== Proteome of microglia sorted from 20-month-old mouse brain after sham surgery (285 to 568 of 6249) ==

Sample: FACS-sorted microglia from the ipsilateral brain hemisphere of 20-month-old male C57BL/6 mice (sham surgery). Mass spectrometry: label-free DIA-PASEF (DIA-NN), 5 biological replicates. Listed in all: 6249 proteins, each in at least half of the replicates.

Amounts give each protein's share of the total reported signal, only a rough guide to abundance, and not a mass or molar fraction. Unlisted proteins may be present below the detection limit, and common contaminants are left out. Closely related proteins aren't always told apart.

285. Psmb1, Proteasome subunit beta type-1 [O09061] [690 ppm]
286. Acads, Short-chain specific acyl-CoA dehydrogenase, mitochondrial [Q07417] [690 ppm]
287. Ube2i, SUMO-conjugating enzyme UBC9 [P63280] [680 ppm]
288. Sdhb, Succinate dehydrogenase [ubiquinone] iron-sulfur subunit, mitochondrial [Q9CQA3] [680 ppm]
289. Aldh18a1, Delta-1-pyrroline-5-carboxylate synthase [Q9Z110] [680 ppm]
290. Larp1, La-related protein 1 [Q6ZQ58] [680 ppm]
291. Cltc, Clathrin heavy chain 1 [Q68FD5] [680 ppm]
292. Ctsb, Cathepsin B [P10605] [680 ppm]
293. Hsd17b4, Peroxisomal multifunctional enzyme type 2 [P51660] [680 ppm]
294. Hnrnph1, Heterogeneous nuclear ribonucleoprotein H [O35737] [680 ppm]
295. Map4, Microtubule-associated protein 4 [P27546] [670 ppm]
296. Rrbp1, Ribosome-binding protein 1 [Q99PL5] [670 ppm]
297. Lpcat2, Lysophosphatidylcholine acyltransferase 2 [Q8BYI6] [670 ppm]
298. Lamtor1, Ragulator complex protein LAMTOR1 [Q9CQ22] [670 ppm]
299. Sod2, Superoxide dismutase [Mn], mitochondrial [P09671] [670 ppm]
300. Naca, Nascent polypeptide-associated complex subunit alpha, muscle-specific form [P70670] [670 ppm]
301. Sri, Sorcin [Q6P069] [660 ppm]
302. Naga, Alpha-N-acetylgalactosaminidase [Q9QWR8] [660 ppm]
303. Oxct1, Succinyl-CoA:3-ketoacid coenzyme A transferase 1, mitochondrial [Q9D0K2] [660 ppm]
304. Sdha, Succinate dehydrogenase [ubiquinone] flavoprotein subunit, mitochondrial [Q8K2B3] [660 ppm]
305. Gltp, Glycolipid transfer protein [Q9JL62] [650 ppm]
306. Pycard, Apoptosis-associated speck-like protein containing a CARD [Q9EPB4] [650 ppm]
307. Glul, Glutamine synthetase [P15105] [650 ppm]
308. Hdac1, Histone deacetylase 1 [O09106] [640 ppm]
309. Rab14, Ras-related protein Rab-14 [Q91V41] [640 ppm]
310. Snu13, NHP2-like protein 1 [Q9D0T1] [640 ppm]
311. Pcbp2, Poly(rC)-binding protein 2 [Q61990] [640 ppm]
312. Cnp, 2',3'-cyclic-nucleotide 3'-phosphodiesterase [P16330] [640 ppm]
313. Dbi, Acyl-CoA-binding protein [P31786] [640 ppm]
314. Atp6v0d1, V-type proton ATPase subunit d 1 [P51863] [640 ppm]
315. Phgdh, D-3-phosphoglycerate dehydrogenase [Q61753] [630 ppm]
316. Aldh2, Aldehyde dehydrogenase, mitochondrial [P47738] [630 ppm]
317. Sec61g, Protein transport protein Sec61 subunit gamma [P60060] [630 ppm]
318. Rps20, Small ribosomal subunit protein uS10 [P60867] [630 ppm]
319. Ssr1, Translocon-associated protein subunit alpha [Q9CY50] [620 ppm]
320. Ppp1cb, Serine/threonine-protein phosphatase PP1-beta catalytic subunit [P62141] [620 ppm]
321. Hcls1, Hematopoietic lineage cell-specific protein [P49710] [620 ppm]
322. Pcyt1a, Choline-phosphate cytidylyltransferase A [P49586] [610 ppm]
323. Ak1, Adenylate kinase isoenzyme 1 [Q9R0Y5] [610 ppm]
324. Dhx9, ATP-dependent RNA helicase A [O70133] [610 ppm]
325. Idh3a, Isocitrate dehydrogenase [NAD] subunit alpha, mitochondrial [Q9D6R2] [610 ppm]
326. Abi3, ABI gene family member 3 [Q8BYZ1] [610 ppm]
327. Pld3, 5'-3' exonuclease PLD3 [O35405] [610 ppm]
328. Psme2, Proteasome activator complex subunit 2 [P97372] [600 ppm]
329. Rps3, Small ribosomal subunit protein uS3 [P62908] [600 ppm]
330. Hnrnpr, Heterogeneous nuclear ribonucleoprotein Q [Q8VHM5] [600 ppm]
331. Sar1b, Small COPII coat GTPase SAR1B [Q9CQC9] [600 ppm]
332. Creld2, Protein disulfide isomerase Creld2 [Q9CYA0] [590 ppm]
333. Psma5, Proteasome subunit alpha type-5 [Q9Z2U1] [590 ppm]
334. Hmgb2, High mobility group protein B2 [P30681] [590 ppm]
335. Pea15, Astrocytic phosphoprotein PEA-15 [Q62048] [590 ppm]
336. Rpn1, Dolichyl-diphosphooligosaccharide--protein glycosyltransferase subunit 1 [Q91YQ5] [580 ppm]
337. Eef1b, Elongation factor 1-beta [O70251] [580 ppm]
338. Etfa, Electron transfer flavoprotein subunit alpha, mitochondrial [Q99LC5] [580 ppm]
339. Rnaset2a/Rnaset2b, Ribonuclease T2-A [C0HKG5] [580 ppm]
340. Ddx5, Probable ATP-dependent RNA helicase DDX5 [Q61656] [580 ppm]
341. Etfb, Electron transfer flavoprotein subunit beta [Q9DCW4] [580 ppm]
342. Arpc5, Actin-related protein 2/3 complex subunit 5 [Q9CPW4] [570 ppm]
343. Tmed9, Transmembrane emp24 domain-containing protein 9 [Q99KF1] [570 ppm]
344. Kpnb1, Importin subunit beta-1 [P70168] [570 ppm]
345. Snrpn, Small nuclear ribonucleoprotein-associated protein N [P63163] [570 ppm]
346. Pon3, Serum paraoxonase/lactonase 3 [Q62087] [570 ppm]
347. Snrpg, Small nuclear ribonucleoprotein G [P62309] [560 ppm]
348. Rbmxl1, RNA binding motif protein, X-linked-like-1 [Q91VM5] [560 ppm]
349. Cox6c, Cytochrome c oxidase subunit 6C [Q9CPQ1] [560 ppm]
350. Rhoa, Transforming protein RhoA [Q9QUI0] [560 ppm]
351. Atp5f1d, ATP synthase F(1) complex subunit delta, mitochondrial [Q9D3D9] [550 ppm]
352. Mapre1, Microtubule-associated protein RP/EB family member 1 [Q61166] [550 ppm]
353. Rack1, Small ribosomal subunit protein RACK1 [P68040] [550 ppm]
354. Snx2, Sorting nexin-2 [Q9CWK8] [540 ppm]
355. Ctsl, Procathepsin L [P06797] [540 ppm]
356. Hprt1, Hypoxanthine-guanine phosphoribosyltransferase [P00493] [540 ppm]
357. Srsf5, Serine/arginine-rich splicing factor 5 [O35326] [540 ppm]
358. Acadm, Medium-chain specific acyl-CoA dehydrogenase, mitochondrial [P45952] [530 ppm]
359. Atp1a2, Sodium/potassium-transporting ATPase subunit alpha-2 [Q6PIE5] [530 ppm]
360. Gmfb, Glia maturation factor beta [Q9CQI3] [530 ppm]
361. C1qa, Complement C1q subcomponent subunit A [P98086] [530 ppm]
362. Got2, Aspartate aminotransferase, mitochondrial [P05202] [530 ppm]
363. Eif4a1, Eukaryotic initiation factor 4A-I [P60843] [530 ppm]
364. Cirbp, Cold-inducible RNA-binding protein [P60824] [530 ppm]
365. Psma6, Proteasome subunit alpha type-6 [Q9QUM9] [520 ppm]
366. B2m, Beta-2-microglobulin [P01887] [520 ppm]
367. Uba1, Ubiquitin-like modifier-activating enzyme 1 [Q02053] [520 ppm]
368. Aldh9a1, 4-trimethylaminobutyraldehyde dehydrogenase [Q9JLJ2] [520 ppm]
369. Capza1, F-actin-capping protein subunit alpha-1 [P47753] [520 ppm]
370. Rpl22, Large ribosomal subunit protein eL22 [P67984] [520 ppm]
371. Anp32e, Acidic leucine-rich nuclear phosphoprotein 32 family member E [P97822] [510 ppm]
372. Rps12, Small ribosomal subunit protein eS12 [P63323] [510 ppm]
373. Numa1, Nuclear mitotic apparatus protein 1 [E9Q7G0] [510 ppm]
374. Ywhaq, 14-3-3 protein theta [P68254] [510 ppm]
375. Baz1b, Tyrosine-protein kinase BAZ1B [Q9Z277] [510 ppm]
376. Hp1bp3, Heterochromatin protein 1-binding protein 3 [Q3TEA8] [510 ppm]
377. Akr1b10, aldose reductase [G5E895] [500 ppm]
378. Tln1, Talin-1 [P26039] [500 ppm]
379. Pabpc1, Polyadenylate-binding protein 1 [P29341] [500 ppm]
380. Uqcrfs1, Cytochrome b-c1 complex subunit Rieske, mitochondrial [Q9CR68] [500 ppm]
381. Syngr1, Synaptogyrin-1 [O55100] [500 ppm]
382. Tmed7, Transmembrane emp24 domain-containing protein 7 [D3YZZ5] [500 ppm]
383. Hmga1, High mobility group protein HMG-I/HMG-Y [P17095] [500 ppm]
384. Slc3a2, Amino acid transporter heavy chain SLC3A2 [P10852] [500 ppm]
385. Arpc4, Actin-related protein 2/3 complex subunit 4 [P59999] [490 ppm]
386. Tubb3, Tubulin beta-3 chain [Q9ERD7] [490 ppm]
387. Glod4, Glyoxalase domain-containing protein 4 [Q9CPV4] [490 ppm]
388. Ube2l3, Ubiquitin-conjugating enzyme E2 L3 [P68037] [490 ppm]
389. Rhog, Rho-related GTP-binding protein RhoG [P84096] [490 ppm]
390. Sf3a1, Splicing factor 3A subunit 1 [Q8K4Z5] [490 ppm]
391. Slc25a3, Solute carrier family 25 member 3 [Q8VEM8] [490 ppm]
392. Idh2, Isocitrate dehydrogenase [NADP], mitochondrial [P54071] [490 ppm]
393. Gng2, Guanine nucleotide-binding protein G(I)/G(S)/G(O) subunit gamma-2 [P63213] [490 ppm]
394. Rnh1, Ribonuclease inhibitor [Q91VI7] [480 ppm]
395. Rplp0, Large ribosomal subunit protein uL10 [P14869] [480 ppm]
396. Psma3, Proteasome subunit alpha type-3 [O70435] [480 ppm]
397. Phb1, Prohibitin 1 [P67778] [480 ppm]
398. Ssr4, Translocon-associated protein subunit delta [Q62186] [480 ppm]
399. Decr1, 2,4-dienoyl-CoA reductase [(3E)-enoyl-CoA-producing], mitochondrial [Q9CQ62] [480 ppm]
400. Acaa2, 3-ketoacyl-CoA thiolase, mitochondrial [Q8BWT1] [480 ppm]
401. Fkbp1a, Peptidyl-prolyl cis-trans isomerase FKBP1A [P26883] [480 ppm]
402. Hmgn2, Non-histone chromosomal protein HMG-17 [P09602] [480 ppm]
403. Psmb8, Proteasome subunit beta type-8 [P28063] [470 ppm]
404. Cmpk1, UMP-CMP kinase [Q9DBP5] [470 ppm]
405. Dynlrb1, Dynein light chain roadblock-type 1 [P62627] [470 ppm]
406. Ndufs1, NADH-ubiquinone oxidoreductase 75 kDa subunit, mitochondrial [Q91VD9] [470 ppm]
407. Snrpf, Small nuclear ribonucleoprotein F [P62307] [460 ppm]
408. Scp2, Sterol carrier protein 2 [P32020] [460 ppm]
409. Sec61b, Protein transport protein Sec61 subunit beta [Q9CQS8] [460 ppm]
410. Cnpy2, Protein canopy homolog 2 [Q9QXT0] [460 ppm]
411. Zc3h6, Zinc finger CCCH domain-containing protein 6 [Q8BYK8] [460 ppm]
412. Tufm, Elongation factor Tu, mitochondrial [Q8BFR5] [460 ppm]
413. Rbm8a, RNA-binding protein 8A [Q9CWZ3] [460 ppm]
414. Mapk1, Mitogen-activated protein kinase 1 [P63085] [460 ppm]
415. Pdia4, Protein disulfide-isomerase A4 [P08003] [460 ppm]
416. Cct8, T-complex protein 1 subunit theta [P42932] [460 ppm]
417. Sbds, Ribosome maturation protein SBDS [P70122] [450 ppm]
418. Ctsh, Pro-cathepsin H [P49935] [450 ppm]
419. Hnrnph3, Heterogeneous nuclear ribonucleoprotein H3 [D3YWT1] [450 ppm]
420. Nudt21, Cleavage and polyadenylation specificity factor subunit 5 [Q9CQF3] [450 ppm]
421. Hexa, Beta-hexosaminidase subunit alpha [P29416] [450 ppm]
422. Rpl6, Large ribosomal subunit protein eL6 [P47911] [450 ppm]
423. Dock2, Dedicator of cytokinesis protein 2 [Q8C3J5] [450 ppm]
424. Cbln4, Cerebellin-4 [Q8BME9] [440 ppm]
425. Uqcrc2, Cytochrome b-c1 complex subunit 2, mitochondrial [Q9DB77] [440 ppm]
426. Acin1, Apoptotic chromatin condensation inducer in the nucleus [Q9JIX8] [440 ppm]
427. Anp32b, Acidic leucine-rich nuclear phosphoprotein 32 family member B [Q9EST5] [440 ppm]
428. Cryba4, Beta-crystallin A4 [Q9JJV0] [440 ppm]
429. Rpl12, Large ribosomal subunit protein uL11 [P35979] [440 ppm]
430. Hk2, Hexokinase-2 [O08528] [440 ppm]
431. Uap1l1, UDP-N-acetylhexosamine pyrophosphorylase-like protein 1 [Q3TW96] [440 ppm]
432. Txndc12, Thioredoxin domain-containing protein 12 [Q9CQU0] [440 ppm]
433. Psmb10, Proteasome subunit beta type-10 [O35955] [440 ppm]
434. Actl6a, Actin-like protein 6A [Q9Z2N8] [440 ppm]
435. Epb41l2, Band 4.1-like protein 2 [O70318] [430 ppm]
436. Mapk3, Mitogen-activated protein kinase 3 [Q63844] [430 ppm]
437. Mlec, Malectin [Q6ZQI3] [430 ppm]
438. Ppp1ca, Serine/threonine-protein phosphatase PP1-alpha catalytic subunit [P62137] [430 ppm]
439. Samhd1, Deoxynucleoside triphosphate triphosphohydrolase SAMHD1 [Q60710] [430 ppm]
440. Rbm14, RNA-binding protein 14 [Q8C2Q3] [430 ppm]
441. Lmna, Prelamin-A/C [P48678] [430 ppm]
442. Arpc3, Actin-related protein 2/3 complex subunit 3 [Q9JM76] [430 ppm]
443. Rplp1, Large ribosomal subunit protein P1 [P47955] [430 ppm]
444. Rps28, Small ribosomal subunit protein eS28 [P62858] [430 ppm]
445. Usp5, Ubiquitin carboxyl-terminal hydrolase 5 [P56399] [430 ppm]
446. Exosc3, Exosome complex component RRP40 [Q7TQK4] [430 ppm]
447. Wasf2, Actin-binding protein WASF2 [Q8BH43] [420 ppm]
448. Rpl23a, Large ribosomal subunit protein uL23 [P62751] [420 ppm]
449. Rab1a, Ras-related protein Rab-1A [P62821] [420 ppm]
450. Psmb2, Proteasome subunit beta type-2 [Q9R1P3] [420 ppm]
451. Vamp3, Vesicle-associated membrane protein 3 [P63024] [420 ppm]
452. Gstm1, Glutathione S-transferase Mu 1 [P10649] [420 ppm]
453. Adh5, Alcohol dehydrogenase class-3 [P28474] [420 ppm]
454. Ftl1, Ferritin light chain 1 [P29391] [410 ppm]
455. H1-3, Histone H1.3 [P43277] [410 ppm]
456. Atp5f1c, ATP synthase F(1) complex subunit gamma, mitochondrial [Q91VR2] [410 ppm]
457. Rps25, Small ribosomal subunit protein eS25 [P62852] [410 ppm]
458. Camk1, Calcium/calmodulin-dependent protein kinase type 1 [Q91YS8] [400 ppm]
459. Cbx1, Chromobox protein homolog 1 [P83917] [400 ppm]
460. Rps9, Small ribosomal subunit protein uS4 [Q6ZWN5] [400 ppm]
461. Aldh6a1, Methylmalonate-semialdehyde/malonate-semialdehyde dehydrogenase [acylating], mitochondrial [Q9EQ20] [400 ppm]
462. Sgpl1, Sphingosine-1-phosphate lyase 1 [Q8R0X7] [400 ppm]
463. Cpsf6, Cleavage and polyadenylation specificity factor subunit 6 [Q6NVF9] [400 ppm]
464. Ctsa, Lysosomal protective protein [P16675] [400 ppm]
465. Prkag1, 5'-AMP-activated protein kinase subunit gamma-1 [O54950] [400 ppm]
466. Nsfl1c, NSFL1 cofactor p47 [Q9CZ44] [400 ppm]
467. Npl, N-acetylneuraminate lyase [Q9DCJ9] [400 ppm]
468. Spr, Sepiapterin reductase [Q64105] [400 ppm]
469. Ndufs3, NADH dehydrogenase [ubiquinone] iron-sulfur protein 3, mitochondrial [Q9DCT2] [400 ppm]
470. Tgm2, Protein-glutamine gamma-glutamyltransferase 2 [P21981] [390 ppm]
471. Srp54, Signal recognition particle subunit SRP54 [P14576] [390 ppm]
472. Ruvbl1, RuvB-like 1 [P60122] [390 ppm]
473. Sh3glb1, Endophilin-B1 [Q9JK48] [390 ppm]
474. Cdc42, Cell division control protein 42 homolog [P60766] [390 ppm]
475. Smap2, Stromal membrane-associated protein 2 [Q7TN29] [390 ppm]
476. Rab18, Ras-related protein Rab-18 [P35293] [390 ppm]
477. Nedd8, Ubiquitin-like protein NEDD8 [P29595] [390 ppm]
478. Vdac3, Non-selective voltage-gated ion channel VDAC3 [Q60931] [390 ppm]
479. Hspa4, Heat shock 70 kDa protein 4 [Q61316] [390 ppm]
480. Ostf1, Osteoclast-stimulating factor 1 [Q62422] [390 ppm]
481. Slc25a4, ADP/ATP translocase 1 [P48962] [390 ppm]
482. Dguok, Deoxyguanosine kinase, mitochondrial [Q9QX60] [380 ppm]
483. Thrap3, Thyroid hormone receptor-associated protein 3 [Q569Z6] [380 ppm]
484. Alox5ap, Arachidonate 5-lipoxygenase-activating protein [P30355] [380 ppm]
485. Atp1b1, Sodium/potassium-transporting ATPase subunit beta-1 [P14094] [380 ppm]
486. Bag1, BAG family molecular chaperone regulator 1 [Q60739] [380 ppm]
487. Impa1, Inositol monophosphatase 1 [O55023] [380 ppm]
488. Man2b1, Lysosomal alpha-mannosidase [O09159] [380 ppm]
489. Nipsnap2, Protein NipSnap homolog 2 [O55126] [380 ppm]
490. Hcfc1, Host cell factor 1 [Q61191] [370 ppm]
491. Sf3b3, Splicing factor 3B subunit 3 [Q921M3] [370 ppm]
492. Pacsin2, Protein kinase C and casein kinase substrate in neurons protein 2 [Q9WVE8] [370 ppm]
493. Got1, Aspartate aminotransferase, cytoplasmic [P05201] [370 ppm]
494. Rpl38, Large ribosomal subunit protein eL38 [Q9JJI8] [370 ppm]
495. Atp5f1e, ATP synthase F(1) complex subunit epsilon, mitochondrial [P56382] [370 ppm]
496. Esd, S-formylglutathione hydrolase [Q9R0P3] [370 ppm]
497. Nup153, Nuclear pore complex protein Nup153 [E9Q3G8] [370 ppm]
498. Snx5, Sorting nexin-5 [Q9D8U8] [370 ppm]
499. Actr1a, Alpha-centractin [P61164] [370 ppm]
500. Psma4, Proteasome subunit alpha type-4 [Q9R1P0] [370 ppm]
501. Rps16, Small ribosomal subunit protein uS9 [P14131] [370 ppm]
502. Rps13, Small ribosomal subunit protein uS15 [P62301] [370 ppm]
503. Elmo1, Engulfment and cell motility protein 1 [Q8BPU7] [370 ppm]
504. Lgals9, Galectin-9 [O08573] [370 ppm]
505. Uqcr10, Cytochrome b-c1 complex subunit 9 [Q8R1I1] [370 ppm]
506. Dek, Protein DEK [Q7TNV0] [370 ppm]
507. Rps10, Small ribosomal subunit protein eS10 [P63325] [370 ppm]
508. Sf3b4, Splicing factor 3B subunit 4 [Q8QZY9] [360 ppm]
509. Smarcc2, SWI/SNF complex subunit SMARCC2 [Q6PDG5] [360 ppm]
510. Ufm1, Ubiquitin-fold modifier 1 [P61961] [360 ppm]
511. Fth1, Ferritin heavy chain [P09528] [360 ppm]
512. Ndufa13, NADH dehydrogenase [ubiquinone] 1 alpha subcomplex subunit 13 [Q9ERS2] [360 ppm]
513. Rpl9, Large ribosomal subunit protein uL6 [P51410] [360 ppm]
514. Nucb1, Nucleobindin-1 [Q02819] [360 ppm]
515. Tagln2, Transgelin-2 [Q9WVA4] [360 ppm]
516. Kpna3, Importin subunit alpha-4 [O35344] [360 ppm]
517. Rps21, Small ribosomal subunit protein eS21 [Q9CQR2] [360 ppm]
518. Asph, Aspartyl/asparaginyl beta-hydroxylase [Q8BSY0] [360 ppm]
519. Hadha, Trifunctional enzyme subunit alpha, mitochondrial [Q8BMS1] [360 ppm]
520. Tbl1x, F-box-like/WD repeat-containing protein TBL1X [Q9QXE7] [360 ppm]
521. Raly, RNA-binding protein Raly [Q64012] [360 ppm]
522. Tpd52l2, Tumor protein D54 [Q9CYZ2] [360 ppm]
523. Twf2, Twinfilin-2 [Q9Z0P5] [360 ppm]
524. Pdha1, Pyruvate dehydrogenase E1 component subunit alpha, somatic form, mitochondrial [P35486] [350 ppm]
525. Anxa7, Annexin A7 [Q07076] [350 ppm]
526. Anxa6, Annexin A6 [P14824] [350 ppm]
527. Smc1a, Structural maintenance of chromosomes protein 1A [Q9CU62] [350 ppm]
528. C1qc, Complement C1q subcomponent subunit C [Q02105] [350 ppm]
529. Pdhb, Pyruvate dehydrogenase E1 component subunit beta, mitochondrial [Q9D051] [350 ppm]
530. Arpc1b, Actin-related protein 2/3 complex subunit 1B [Q9WV32] [350 ppm]
531. Ckmt1, Creatine kinase U-type, mitochondrial [P30275] [350 ppm]
532. Gpi, Glucose-6-phosphate isomerase [P06745] [350 ppm]
533. Grb2, Growth factor receptor-bound protein 2 [Q60631] [350 ppm]
534. Rab5a, Ras-related protein Rab-5A [Q9CQD1] [350 ppm]
535. Rpl26, Large ribosomal subunit protein uL24 [P61255] [350 ppm]
536. Rps6ka1, Ribosomal protein S6 kinase alpha-1 [P18653] [350 ppm]
537. Rps15a, Small ribosomal subunit protein uS8 [P62245] [350 ppm]
538. Rcc2, Protein RCC2 [Q8BK67] [350 ppm]
539. Pgrmc1, Membrane-associated progesterone receptor component 1 [O55022] [340 ppm]
540. Atp5pb, ATP synthase peripheral stalk subunit b, mitochondrial [Q9CQQ7] [340 ppm]
541. Lamtor2, Ragulator complex protein LAMTOR2 [Q9JHS3] [340 ppm]
542. Sf3b2, Splicing factor 3B subunit 2 [Q3UJB0] [340 ppm]
543. Rab2a, Ras-related protein Rab-2A [P53994] [340 ppm]
544. Suclg2, Succinate--CoA ligase [GDP-forming] subunit beta, mitochondrial [Q9Z2I8] [340 ppm]
545. Ndufa2, NADH dehydrogenase [ubiquinone] 1 alpha subcomplex subunit 2 [Q9CQ75] [340 ppm]
546. Eef1g, Elongation factor 1-gamma [Q9D8N0] [340 ppm]
547. Tpr, Nucleoprotein TPR [F6ZDS4] [340 ppm]
548. 4931406C07Rik, RIKEN cDNA 4931406C07 gene [A0A1L1SSF8] [340 ppm]
549. Dusp3, Dual specificity protein phosphatase 3 [Q9D7X3] [340 ppm]
550. Cuta, Protein CutA [Q9CQ89] [340 ppm]
551. Idh1, Isocitrate dehydrogenase [NADP] cytoplasmic [O88844] [340 ppm]
552. Phyhd1, Phytanoyl-CoA dioxygenase domain-containing protein 1 [Q9DB26] [340 ppm]
553. Cox6b1, Cytochrome c oxidase subunit 6B1 [P56391] [340 ppm]
554. Api5, Apoptosis inhibitor 5 [O35841] [340 ppm]
555. Lsm2, U6 snRNA-associated Sm-like protein LSm2 [O35900] [340 ppm]
556. Tm9sf4, Transmembrane 9 superfamily member 4 [Q8BH24] [340 ppm]
557. Lsm6, U6 snRNA-associated Sm-like protein LSm6 [P62313] [340 ppm]
558. Ndufv2, NADH dehydrogenase [ubiquinone] flavoprotein 2, mitochondrial [Q9D6J6] [340 ppm]
559. Aldoc, Fructose-bisphosphate aldolase C [P05063] [340 ppm]
560. Snrpa1, U2 small nuclear ribonucleoprotein A' [P57784] [340 ppm]
561. Gatd3, Glutamine amidotransferase-like class 1 domain-containing protein 3, mitochondrial [Q9D172] [340 ppm]
562. Stip1, Stress-induced-phosphoprotein 1 [Q60864] [340 ppm]
563. Caprin1, Caprin-1 [Q60865] [330 ppm]
564. Tppp, Tubulin polymerization-promoting protein [Q7TQD2] [330 ppm]
565. Cd180, CD180 antigen [Q62192] [330 ppm]
566. Nme2, Nucleoside diphosphate kinase B [Q01768] [330 ppm]
567. Dcps, m7GpppX diphosphatase [Q9DAR7] [330 ppm]
568. Rps4x, Small ribosomal subunit protein eS4 [P62702] [330 ppm]